Interferon regulatory factor 9 (Irf9), Mus musculus

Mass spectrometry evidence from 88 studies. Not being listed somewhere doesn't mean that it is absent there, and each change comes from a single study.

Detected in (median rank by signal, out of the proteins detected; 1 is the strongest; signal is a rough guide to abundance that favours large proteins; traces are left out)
liver sinusoidal endothelial cells | #2300 of 6500 (1 study)
activated CD4+ T cells | #2400 of 4400 (1 study)
glomerulus | #2900 of 6300 (1 study)
intestinal crypts | #2400 of 4100 (1 study)
brain endothelial cells | #3200 of 7200 (1 study)
CD4+ T cells | #3200 of 7100 (6 studies, 2200 to 5000)
naive CD4+ T cells | #2500 of 4200 (2 studies, 2100 to 2900)
spleen T cells | #2300 of 3300 (1 study)
marginal zone B cells | #2800 of 4900 (1 study)
splenic marginal zone B cells | #2800 of 4900 (1 study)
natural killer cells | #2700 of 4600 (1 study)
B cells | #3400 of 6800 (2 studies, 2900 to 3900)
activated splenocytes | #3100 of 5000 (1 study)
subcutaneous white adipose tissue | #3600 of 6900 (2 studies, 2900 to 4300)
spleen | #3900 of 8100 (7 studies, 2500 to 5500)
microglia | #3500 of 6700 (6 studies, 2800 to 5000)
embryonic fibroblasts | #4000 of 8000 (2 studies, 3500 to 4500)
splenic red pulp macrophages | #3600 of 6400 (1 study)
spleen B cells | #3500 of 5900 (2 studies, 3200 to 3700)
bone marrow-derived macrophages | #3600 of 6400 (4 studies, 3300 to 4200)
spinal cord macrophages | #4100 of 8400 (1 study)
lung | #3800 of 7000 (3 studies, 3600 to 4500)
ML-1 cells | #3800 of 7000 (1 study)
hippocampus | #3900 of 6800 (1 study)
CD8+ T cells | #3900 of 6800 (9 studies, middle half 3400 to 4400)
bone marrow | #4200 of 7600 (2 studies, 2800 to 5500)
bone marrow inflammatory monocytes | #3900 of 6700 (1 study)
MutuDC cells | #3900 of 6400 (1 study)
cortex | #4000 of 6700 (1 study)
liver | #4400 of 7600 (6 studies, 3100 to 5600)
AML cells | #3800 of 5600 (1 study)
activated B cells | #4500 of 7800 (2 studies, 4000 to 4900)
peritoneal macrophages | #4200 of 6800 (1 study)
lymph node T cells | #4300 of 7000 (1 study)
Th17 cells | #4100 of 6000 (1 study)
mast cells | #4300 of 6600 (1 study)
hepatocytes | #4500 of 7100 (2 studies, 4100 to 4900)
kidney glomerulus | #5000 of 8800 (1 study)
embryonic stem cells | #4300 of 6200 (2 studies)
cultured microglia | #4600 of 7000 (1 study)
colon | #5400 of 9400 (2 studies, 5300 to 5400)
cytotoxic T cells | #4500 of 6600 (1 study)
intestinal epithelial cells | #4800 of 7300 (1 study)
subcutaneous adipose tissue | #5300 of 8700 (1 study)
large intestine | #5000 of 7300 (1 study)
glomeruli | #5800 of 9700 (1 study)
visceral adipose tissue | #5500 of 8700 (1 study)
ovary | #5300 of 7900 (1 study)

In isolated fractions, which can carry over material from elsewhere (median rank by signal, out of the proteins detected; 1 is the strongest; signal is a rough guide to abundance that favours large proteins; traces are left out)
bone marrow, cytoplasm | #1700 of 7300 (1 study)

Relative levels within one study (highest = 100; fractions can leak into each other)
microglia 100, cultured microglia 20, BV-2 cells 4

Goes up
Myc knockout vs control [splenic follicular B cells from mice, sorted and activated in culture with anti-IgM and IL-4 for 24 h]: 1.6-fold (n=3)
GATA-2 -77 enhancer mutant vs wild type [FACS-sorted blood progenitor cells from mice]: 2.2-fold (n=3)
LPS (10 ng/ml, 24 h) vs untreated [bone marrow-derived macrophages differentiated in vitro with M-CSF from C57BL/6J mice]: 2.2-fold (n=4)
LPS (24 h) vs untreated, in wild type cells [immortalized adult-derived mouse microglial (IMG) cells]: 3.3-fold (n=3)
LPS (24 h) vs untreated, in MARCKS knockout cells [immortalized mouse macrophages with CRISPR MARCKS knockout]: quantified only in KO LPS 24 h (n=3)
CCl4 vs olive oil control [liver of male C57BL/6 mice]: 1.4-fold (n=3)
hepatocyte Tsc1 knockout with RagA GTP vs wild type [livers of adult female mice after 24 h fasting]: 1.3-fold (n=4)
poly(I:C) (10 µg/ml, 24 h) vs untrained [macrophages differentiated in culture from mouse Hoxb8 progenitors with M-CSF]: 2.1-fold (n=4)
IL-4 vs untreated [cultured primary mouse mast cells]: 1.5-fold (n=4)
IgE and IL-4 vs untreated [cultured primary mouse mast cells]: 1.5-fold (n=4)
APP NL-G-F knock-in vs wild type, 12 months old [CD11b-positive microglia isolated from cerebrum of mice]: 2-fold (n=3)
CpG vs mock [MutuDC dendritic cell line from mouse]: 2.3-fold (n=3)
cerulein-induced acute pancreatitis vs sham [pancreas of mice]: 2.7-fold (n=6)
24 h 2D culture of primary hepatocytes vs whole liver [primary hepatocytes isolated from liver of adult male C57BL/6NTac mice and 2D-cultured vs liver of adult male C57BL/6NTac mice]: quantified only in Cultured 24 h (n=8)
LPS vs untreated, in ROSA control knockout cells [RAW264.7-Dox-Cas9 mouse macrophage cells with Cas9 induced by doxycycline]: 1.7-fold (n=3)

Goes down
activated vs naive [primary B cells from mouse lymph nodes]: 2.3-fold (n=3)
TLR9 ligand added vs none, in wild-type B cells stimulated with anti-IgM and anti-CD40 [splenic CD23+ B cells from mice, purified and stimulated in vitro]: 1.4-fold (n=4)
anti-CD40 + IL-4 (40 h) vs naive [B cells purified from lymph nodes of adult C57BL/6 mice]: 1.8-fold (n=3)
anti-IgM (40 h) vs naive [B cells purified from lymph nodes of adult C57BL/6 mice]: 3-fold (n=3)
anti-IgM + anti-CD40 (40 h) vs naive [B cells purified from lymph nodes of adult C57BL/6 mice]: 2-fold (n=3)
anti-IgM + anti-CD40 + IL-4 (40 h) vs naive [B cells purified from lymph nodes of adult C57BL/6 mice]: 2.9-fold (n=3)
anti-IgM + IL-4 (40 h) vs naive [B cells purified from lymph nodes of adult C57BL/6 mice]: 2.4-fold (n=3)
CD3/CD28 activation for 48 h vs non-stimulated, empty vector [primary CD4+ T cells from mice transduced with an empty vector]: 2.4-fold (n=4)
Ant2 knockout vs wild type [CD8 T cells from spleen of mice]: quantified only in Wild type (n=5)
CD3/CD28 stimulation for 48 h vs not stimulated, Foxk1 knockout [CD8+ T cells from wild-type mice]: 2.8-fold (n=4)
low arginine vs normal arginine medium, both with DMSO [mouse MBEC4 brain microvascular endothelial cells]: 1.7-fold (n=3)

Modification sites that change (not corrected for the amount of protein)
S139 phosphorylation (Q61179): dexamethasone vs untreated, both insulin-stimulated [mouse 3T3-L1 adipocytes differentiated in culture]: 2.6-fold lower (n=4)
S139 phosphorylation (Q61179): TNF vs untreated, both insulin-stimulated [mouse 3T3-L1 adipocytes differentiated in culture]: 2-fold higher (n=4)
S139 phosphorylation (Q61179): dexamethasone vs untreated, both unstimulated [mouse 3T3-L1 adipocytes differentiated in culture]: 3.8-fold lower (n=4)
S139 phosphorylation (Q61179): TNF vs untreated, both unstimulated [mouse 3T3-L1 adipocytes differentiated in culture]: 2.1-fold higher (n=4)
S139 phosphorylation (Q61179): HBSS starvation (1 h) vs fed DMEM, in ULK1-re-expressing cells [ULK1/ULK2 double knockout mouse embryonic fibroblasts]: 1.6-fold lower (n=5)
S393 phosphorylation (Q61179): dexamethasone vs untreated, both insulin-stimulated [mouse 3T3-L1 adipocytes differentiated in culture]: 3.2-fold lower (n=4)
S393 phosphorylation (Q61179): TNF vs untreated, both unstimulated [mouse 3T3-L1 adipocytes differentiated in culture]: 1.9-fold higher (n=4)
T390 phosphorylation (Q61179): dexamethasone vs untreated, both unstimulated [mouse 3T3-L1 adipocytes differentiated in culture]: 4.4-fold higher (n=4)